ERLIN1 (Erlin-1) in Homo sapiens [O75477] (entries 1 to 291 of 875)

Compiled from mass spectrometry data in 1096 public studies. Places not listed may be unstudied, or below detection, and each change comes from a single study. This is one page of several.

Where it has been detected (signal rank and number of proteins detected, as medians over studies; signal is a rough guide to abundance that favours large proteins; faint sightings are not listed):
Huh7 cells (Homo sapiens with MERS coronavirus) [#310 of 6900 (1 study)]
anterior lens capsule [#330 of 5500 (1 study)]
intestinal organoid monolayers (Homo sapiens with microbial community) [#390 of 6300 (1 study)]
Flp-In T-REx 293 cells [#460 of 8300 (1 study)]
VL-17A cells [#400 of 6100 (1 study)]
HFE145 cells [#280 of 2400 (1 study)]
Huh7 cells (Homo sapiens with SARS coronavirus) [#490 of 6500 (1 study)]
leukemic stem/progenitor cells [#580 of 7800 (1 study)]
SCC-25 cells [#390 of 3300 (1 study)]
AML blasts [#540 of 5800 (2 studies, 510 to 580)]
HSMM-C3 cells [#460 of 4100 (1 study)]
fibroblasts (Homo sapiens with Human betaherpesvirus 5) [#610 of 6900 (1 study)]
THP-1 macrophages (Homo sapiens with Vaccinia virus) [#630 of 7200 (1 study)]
peripheral blood AML blasts [#570 of 5500 (1 study)]
iPSC-derived cardioids [#520 of 4600 (1 study)]
liver spheroids [#480 of 3700 (2 studies, 350 to 600)]
DAOY cells [#670 of 7000 (1 study)]
peripheral blood leukemia cells [#620 of 5600 (3 studies, 580 to 900)]
gingival fibroblasts (Homo sapiens with Human alphaherpesvirus 1) [#640 of 5200 (1 study)]
proximal tubular epithelial cells [#720 of 6400 (1 study)]
MDA-MB-435 cells [#410 of 2000 (1 study)]
Capan-2 cells [#650 of 4900 (1 study)]
Huh7 cells (Homo sapiens with Severe acute respiratory syndrome coronavirus 2) [#720 of 5900 (2 studies, 460 to 980)]
HFFF-TERT fibroblasts (Homo sapiens with Vaccinia virus) [#790 of 6900 (2 studies, 640 to 930)]
mobilized peripheral blood CD34+ cells [#860 of 8300 (1 study)]
skin tumor [#770 of 6500 (1 study)]
HFFF-TERT fibroblasts [#810 of 6900 (2 studies, 630 to 1000)]
RH36 cells [#650 of 4300 (1 study)]
1411H cells [#460 of 2100 (1 study)]
acute myeloid leukemia cells [#660 of 4300 (1 study)]
chorionic villi [#340 of 1100 (2 studies, 220 to 460)]
U1 cells (Homo sapiens with Human immunodeficiency virus 1) [#820 of 6400 (1 study)]
HPNE cells [#760 of 4900 (1 study)]
HLE-B3 cells [#730 of 4600 (1 study)]
valve interstitial cells [#940 of 7600 (1 study)]
HPAF-II cells [#770 of 4900 (1 study)]
dermal fibroblasts [#800 of 5300 (10 studies, middle half 780 to 1300)]
IMR-90 cells [#950 of 7500 (1 study)]
bone marrow [#690 of 3800 (2 studies, 680 to 690)]
NUGC-4 cells [#540 of 2300 (1 study)]
MKN45 cells [#550 of 2400 (1 study)]
bile duct [#770 of 4600 (1 study)]
N/TERT-1 keratinocytes [#940 of 6900 (1 study)]
AML cells [#870 of 5800 (4 studies, 380 to 2600)]
pericytes [#920 of 6500 (1 study)]
RD cells [#1000 of 7700 (2 studies, 590 to 1400)]
ML-2 cells [#900 of 5800 (1 study)]
fibroblasts (Homo sapiens with Murine respirovirus) [#1000 of 7300 (1 study)]
myospheres [#590 of 2500 (1 study)]
CD34+ bone marrow cells [#770 of 4100 (1 study)]
iPSC-derived endothelial cells [#990 of 6700 (1 study)]
endothelial cells [#800 of 4300 (1 study)]
K029A cells [#980 of 6600 (1 study)]
GSC456 glioblastoma stem cells [#1000 of 7000 (1 study)]
gingival epithelial cells [#420 of 1100 (1 study)]
Panc 10.05 cells [#920 of 5500 (1 study)]
Hs 578T cells [#940 of 5800 (1 study)]
iPSC-derived dopaminergic neurons [#1200 of 8800 (1 study)]
patient-derived tumoroids [#1000 of 6600 (1 study)]
CD34+ hematopoietic stem/progenitor cells [#1100 of 7000 (1 study)]
HepAD38 cells [#860 of 4400 (1 study)]
Huh7 cells [#1100 of 7000 (12 studies, middle half 670 to 2000)]
hepatocytes [#790 of 3500 (7 studies, 570 to 1400)]
KM12SM cells [#1100 of 6700 (1 study)]
iPSC-derived astrocytes [#1100 of 6800 (3 studies, 1000 to 2000)]
fibroblasts [#1000 of 5700 (6 studies, 780 to 2300)]
hepatocyte spheroids [#760 of 3200 (3 studies, 540 to 1700)]
ovary [#810 of 3600 (2 studies, 620 to 1000)]
astrocytes (Homo sapiens with Human immunodeficiency virus 1 with Severe acute respiratory syndrome coronavirus 2) [#1000 of 5600 (1 study)]
Calu-3 cells [#1200 of 7400 (2 studies, 910 to 1400)]
HMC3 cells [#1200 of 8100 (2 studies, 930 to 1500)]
astrocytes [#1000 of 5600 (1 study)]
skeletal muscle myotubes [#810 of 3400 (2 studies, 780 to 830)]
retinal pigment epithelium [#1200 of 7100 (1 study)]
triple-negative breast cancer cells [#670 of 2300 (1 study)]
endometrium [#900 of 4000 (1 study)]
pericytes (Homo sapiens with Human immunodeficiency virus 1 with Severe acute respiratory syndrome coronavirus 2) [#1200 of 6500 (1 study)]
EA.hy926 cells [#1300 of 7900 (2 studies, 780 to 1800)]
astrocytes (Homo sapiens with Severe acute respiratory syndrome coronavirus 2) [#1100 of 5600 (1 study)]
AC16 cells [#1200 of 6500 (2 studies)]
LX-2 cells [#1300 of 7300 (2 studies, 880 to 1600)]
HFFF-TERT fibroblasts (Homo sapiens with Human betaherpesvirus 5) [#1200 of 7000 (2 studies, 1100 to 1400)]
appendix [#660 of 2000 (1 study)]
THP-1 cells [#1000 of 5000 (16 studies, middle half 780 to 1400)]
pericytes (Homo sapiens with Severe acute respiratory syndrome coronavirus 2) [#1200 of 6500 (1 study)]
Calu-3 cells (Homo sapiens with Severe acute respiratory syndrome coronavirus 2) [#1300 of 7400 (4 studies, 990 to 1900)]
RCC4 cells [#1200 of 6300 (1 study)]
organotypic epidermis [#1200 of 6700 (1 study)]
prostate cancer cells [#1300 of 7100 (3 studies, 540 to 2100)]
Panc-1 cells [#1200 of 6200 (6 studies, 410 to 1400)]
PL-21 cells [#1200 of 5700 (1 study)]
mesangial cells [#1300 of 6800 (1 study)]
HFFF-TERT fibroblasts (Homo sapiens with human cytomegalovirus) [#1200 of 5800 (1 study)]
sputum [#780 of 2600 (1 study)]
thyroid [#720 of 2200 (1 study)]
HSC-6 cells [#880 of 3200 (1 study)]
luminal progenitor cells [#1200 of 5800 (1 study)]
TIG-3 cells [#1300 of 6700 (1 study)]
HaCaT cells (Homo sapiens with Human alphaherpesvirus 1) [#1200 of 5800 (1 study)]
liver [#1100 of 4700 (20 studies, middle half 840 to 1300)]
neural stem cells [#1400 of 8400 (2 studies, 1200 to 1700)]
jejunal enterocytes [#1200 of 6200 (1 study)]
iPSC-derived midbrain progenitor cells [#1300 of 6700 (1 study)]
DKFZ-BT66 cells [#1200 of 5700 (1 study)]
MM6 cells [#1200 of 5900 (1 study)]
fibroblasts (Homo sapiens with human cytomegalovirus) [#1300 of 6600 (1 study)]
KM12C cells [#1300 of 6800 (1 study)]
giant cell tumor of bone cells [#1400 of 7000 (1 study)]
hepatic stellate cells [#1300 of 6400 (1 study)]
prostate [#1100 of 4700 (2 studies, 990 to 1200)]
liver sinusoidal endothelial cells [#1400 of 6800 (1 study)]
NCI-H1975 cells [#1500 of 7900 (1 study)]
parietal cortex [#1000 of 3700 (1 study)]
HL-60 cells [#1200 of 5400 (5 studies, 680 to 1500)]
HD-MB03 cells [#1100 of 4300 (2 studies, 1000 to 1100)]
cholangiocytes [#1400 of 7500 (1 study)]
peripheral blood leukocytes [#1100 of 4100 (1 study)]
CuFi-5 cells [#1000 of 3700 (1 study)]
primary hepatocytes [#1200 of 4900 (3 studies, 1100 to 1300)]
KM12 cells [#1200 of 5500 (2 studies, 1200 to 1300)]
LS1034 cells [#1500 of 7900 (1 study)]
1321N1 cells [#1800 of 11000 (1 study)]
synovial membrane [#1400 of 7000 (1 study)]
293T cells (Homo sapiens with Severe acute respiratory syndrome coronavirus 2) [#1500 of 7600 (1 study)]
MIA PaCa-2 cells [#1200 of 5200 (10 studies, middle half 930 to 1500)]
osteoblasts [#1400 of 7100 (1 study)]
A549 cells (Homo sapiens with Influenza A virus) [#1400 of 7100 (4 studies, 730 to 1700)]
KM12L4a cells [#1300 of 5600 (1 study)]
ovarian clear cell carcinoma cells [#1300 of 6100 (1 study)]
RERF-LC-KJ cells [#980 of 3300 (1 study)]
Mono-Mac-6 cells [#1300 of 6000 (1 study)]
H4 cells [#1200 of 5100 (1 study)]
1BR3-hTERT cells [#1500 of 7400 (1 study)]
SK-MEL-2 cells [#1400 of 6600 (1 study)]
SK-MEL-28 cells [#1400 of 7000 (2 studies, 970 to 1900)]
amniotic fluid cells [#900 of 2700 (1 study)]
MFM223 and MDA-MB-231 cells [#1400 of 6900 (1 study)]
H441 cells [#1500 of 7600 (3 studies, 740 to 1900)]
MRC-5 cells (Homo sapiens with Simian adenovirus Y25 with Severe acute respiratory syndrome coronavirus 2) [#1300 of 5900 (1 study)]
placental villi [#1000 of 3200 (1 study)]
OV231 cells [#1500 of 7200 (1 study)]
occipital cortex [#1100 of 3800 (1 study)]
medulla oblongata [#970 of 2900 (1 study)]
coronary artery endothelial cells [#1100 of 3900 (2 studies, 1100 to 1200)]
pancreatic stellate cells [#1200 of 4200 (1 study)]
JHOC-5 cells [#1500 of 6900 (2 studies, 440 to 2500)]
T24 cells [#1400 of 5700 (3 studies, 1100 to 2000)]
endothelial colony forming cells [#1600 of 8300 (1 study)]
LPS141 cells [#1500 of 6600 (1 study)]
kidney endothelial cells [#1700 of 8500 (1 study)]
brain endothelial cells [#1700 of 8500 (1 study)]
colon goblet cells [#1500 of 6800 (1 study)]
HFFF2 cells [#1500 of 6700 (1 study)]
MV4-11 cells [#1500 of 6300 (6 studies, 1100 to 1800)]
A673 cells [#1400 of 5900 (2 studies, 860 to 2000)]
stem cell-derived cerebral organoids [#1400 of 5600 (1 study)]
T-ALL cells [#1600 of 7500 (1 study)]
C3A cells [#1100 of 3400 (1 study)]
cerebral organoids [#1400 of 6100 (6 studies, 650 to 2600)]
OCI cells [#980 of 2900 (1 study)]
A431 cells [#1400 of 6200 (4 studies, 1100 to 2400)]
aortic endothelial cells [#1400 of 6100 (2 studies, 1100 to 1800)]
SK-MEL-239 cells [#1300 of 4700 (1 study)]
neural progenitor cells [#1600 of 7300 (3 studies, 1100 to 1800)]
urinary bladder [#1200 of 4600 (1 study)]
PLB-985 cells [#1400 of 5900 (1 study)]
PEO1 cells [#1500 of 6300 (1 study)]
cancer-associated fibroblasts [#1500 of 6700 (2 studies, 1300 to 1700)]
skin fibroblasts [#1200 of 4100 (9 studies, middle half 900 to 1500)]
OKF6/TERT1 cells [#1200 of 4100 (1 study)]
WPMY-1 cells [#1000 of 3100 (1 study)]
BLM cells [#1600 of 7700 (1 study)]
monocytes (Homo sapiens with Zika virus) [#1000 of 2800 (1 study)]
adrenal gland [#1500 of 6300 (3 studies, 780 to 2900)]
nasal epithelium ALI culture (Homo sapiens with Severe acute respiratory syndrome coronavirus 2) [#1200 of 4300 (1 study)]
colon organoids [#1600 of 7500 (1 study)]
MOLM-13 cells [#1400 of 5800 (3 studies, 910 to 1400)]
ME-1 cells [#1400 of 5800 (1 study)]
A549 cells (Homo sapiens with Severe acute respiratory syndrome coronavirus 2) [#1200 of 4100 (4 studies, 870 to 2700)]
A549 cells [#1500 of 6300 (27 studies, middle half 1200 to 2000)]
HGEK-16 gingival keratinocytes (Homo sapiens with Aggregatibacter actinomycetemcomitans) [#1100 of 3300 (1 study)]
BT-549 cells [#1600 of 7000 (3 studies, 1200 to 1900)]
U937 cells [#1400 of 5400 (6 studies, 460 to 1700)]
metastatic pancreatic ductal adenocarcinoma tumor [#1600 of 7000 (1 study)]
colorectal cancer organoids [#1500 of 6300 (2 studies, 1400 to 1600)]
HepG2 cells [#1400 of 5800 (21 studies, middle half 1100 to 1700)]
urothelial cells [#1600 of 7500 (1 study)]
LS174T cells [#1500 of 6000 (1 study)]
glioblastoma primary cells [#1100 of 3200 (1 study)]
umbilical vein endothelial cells [#1200 of 4100 (6 studies, 740 to 1700)]
D283 Med cells [#1900 of 9600 (1 study)]
RPE1 cells [#1200 of 3800 (4 studies, 870 to 1400)]
PNT1A cells [#1400 of 5300 (1 study)]
DU145 cells [#1500 of 6200 (2 studies, 1400 to 1600)]
MelJuSo cells [#1400 of 5000 (2 studies, 990 to 1700)]
Huh-7 Lunet cells [#1000 of 2700 (1 study)]
OCI-AML2 cells [#1400 of 5200 (2 studies, 1000 to 1800)]
urothelial cells (Homo sapiens with BK polyomavirus) [#1700 of 7500 (1 study)]
SW480 and SW620 cells [#1200 of 3700 (1 study)]
HGEK-16 gingival keratinocytes (Homo sapiens with Aggregatibacter aphrophilus) [#1100 of 3300 (1 study)]
LNCaP AI cells [#1600 of 6700 (1 study)]
SCaBER cells [#1400 of 5400 (1 study)]
LS180 cells [#2000 of 11000 (1 study)]
hTERT RPE-1 cells [#1600 of 7100 (3 studies, 460 to 1900)]
OECM-1 cells [#1600 of 6700 (1 study)]
sperm [#1100 of 3300 (8 studies, middle half 880 to 1500)]
HFFF2 cells (Homo sapiens with Human betaherpesvirus 5) [#1600 of 6800 (1 study)]
SK-MEL-147 cells [#1800 of 8000 (1 study)]
bone marrow leukemic blasts [#920 of 2200 (1 study)]
nasal epithelium ALI culture [#1300 of 4300 (1 study)]
DKFZ-BT40 cells [#1500 of 5600 (1 study)]
A549 cells (Homo sapiens with Human adenovirus C serotype 5) [#1500 of 5600 (1 study)]
liver metastasis [#1700 of 7000 (1 study)]
OCI-AML5 cells [#1500 of 5900 (1 study)]
lung endothelial cells [#1800 of 8500 (1 study)]
bone marrow mesenchymal stem cells [#1500 of 5500 (2 studies, 1400 to 1600)]
SUM159PT cells [#1500 of 5600 (4 studies, 1200 to 1800)]
urothelial tumor cells [#1200 of 3700 (1 study)]
cardiac endothelial cells [#1800 of 8400 (1 study)]
intrahepatic cholangiocarcinoma cell lines [#1000 of 2700 (1 study)]
HUVEC [#1600 of 6300 (6 studies, 900 to 2000)]
cultured cancer cells [#1800 of 8300 (1 study)]
low-density neutrophils [#1200 of 3200 (1 study)]
skin organoid epidermis [#1700 of 7100 (1 study)]
HFF-1 cells (Homo sapiens with Human betaherpesvirus 5) [#1400 of 5100 (1 study)]
renal proximal tubular epithelial cells (Homo sapiens with BK polyomavirus) [#1800 of 7500 (1 study)]
AC16 cells (Homo sapiens with Severe acute respiratory syndrome coronavirus 2) [#1400 of 4400 (1 study)]
A1847 cells [#1400 of 4400 (1 study)]
skin-derived mast cells [#1300 of 4100 (1 study)]
U2OS cells [#1400 of 4800 (20 studies, middle half 1100 to 1900)]
trophectoderm stem cells [#1100 of 3000 (1 study)]
KGN cells [#1300 of 4100 (3 studies, 1100 to 2500)]
renal proximal tubular epithelial cells [#1800 of 7500 (1 study)]
NCI-H2030 cells [#1500 of 5600 (2 studies, 910 to 2200)]
H226 cells [#1200 of 3100 (1 study)]
bladder cancer cell lines [#1400 of 4900 (1 study)]
HCT116 cells [#1500 of 5400 (29 studies, middle half 1200 to 2000)]
SK-N-SH cells (Homo sapiens with Severe acute respiratory syndrome coronavirus 2) [#1400 of 4600 (1 study)]
glioblastoma cells [#1700 of 6400 (5 studies, 1500 to 2900)]
gastric cancer cell lines [#1800 of 7500 (1 study)]
HFF-1 cells [#1400 of 4700 (4 studies, 1400 to 1600)]
H1299 cells [#1800 of 7300 (3 studies, 1500 to 1800)]
HaCaT cells [#1600 of 5800 (5 studies, 940 to 4100)]
decidua [#910 of 1900 (1 study)]
OE33 cells [#1400 of 4600 (2 studies)]
intracellular in epithelial cells (Pseudomonas aeruginosa with Homo sapiens) [#1400 of 4200 (1 study)]
U251 cells [#1500 of 5400 (3 studies, 920 to 1900)]
testis [#1600 of 5700 (1 study)]
blood neutrophils [#1300 of 3800 (9 studies, middle half 510 to 1400)]
amnion [#970 of 2100 (1 study)]
Huh7 cells (Homo sapiens with Dengue virus) [#900 of 1800 (1 study)]
urothelial tumoroids [#1300 of 3800 (1 study)]
293T cells [#1600 of 5400 (2 studies, 1500 to 1700)]
TEX cells [#1800 of 6800 (1 study)]
Caco-2 cells (Homo sapiens with Severe acute respiratory syndrome coronavirus 2) [#1500 of 5100 (4 studies, 1400 to 2200)]
HGEK-16 gingival keratinocytes [#1200 of 3100 (1 study)]
SKM-1 cells [#1700 of 6000 (1 study)]
bronchoalveolar lavage fluid [#1500 of 4600 (1 study)]
SW620 cells [#1800 of 6700 (4 studies, 1700 to 2500)]
NCI-H1568 cells [#1800 of 7200 (1 study)]
MDA-MB-231 cells [#1400 of 4500 (35 studies, middle half 970 to 1700)]
HT-1080 cells [#1500 of 5000 (5 studies, 920 to 1800)]
jejunal mucosa [#1700 of 6400 (1 study)]
podocytes [#1200 of 2900 (1 study)]
ERα-CALUX cells [#1500 of 4700 (1 study)]
transplanted colon organoids [#1500 of 4700 (1 study)]
monocytes [#1200 of 2900 (4 studies, 590 to 1700)]
placental villi (Homo sapiens with Zika virus) [#1200 of 3200 (1 study)]
liver endothelial cells [#2000 of 8400 (1 study)]
blood outgrowth endothelial cells [#2000 of 8300 (1 study)]
midbrain organoids [#1700 of 6300 (1 study)]
neutrophils [#1200 of 3100 (4 studies, 980 to 1300)]
NCI-H1650 cells [#1300 of 3300 (1 study)]
SW1463 cells [#2000 of 8600 (1 study)]
SaOS-2 cells [#1600 of 5400 (2 studies, 1300 to 1900)]
HGEK-16 gingival keratinocytes (Homo sapiens with Aggregatibacter aphrophilus with Aggregatibacter actinomycetemcomitans) [#1300 of 3300 (1 study)]
hCMEC/D3 cells [#1600 of 5500 (2 studies, 1500 to 1800)]
PSN1 cells [#2100 of 8900 (1 study)]
Ishikawa cells [#1600 of 5400 (2 studies, 1500 to 1800)]
SNU-C5 cells (Homo sapiens with Escherichia coli) [#2100 of 9100 (1 study)]
SW480 cells [#1900 of 6900 (7 studies, 1300 to 2500)]
OVCAR-3 cells [#2100 of 8700 (2 studies, 2000 to 2200)]
glioblastoma stem cells [#1100 of 2500 (1 study)]
Caco-2 cells [#1600 of 5200 (5 studies, 220 to 2100)]
U-87 MG cells [#2000 of 7900 (2 studies, 1200 to 2800)]
colon cancer cells [#1800 of 6100 (1 study)]
NCI-H23 cells [#1700 of 6100 (2 studies, 1500 to 2000)]
AsPC-1 cells [#1600 of 5300 (2 studies, 1500 to 1800)]
Tig120 fibroblasts [#1300 of 3500 (1 study)]
HUVEC-CS cells [#1700 of 5900 (1 study)]
temporal lobe [#1400 of 3800 (1 study)]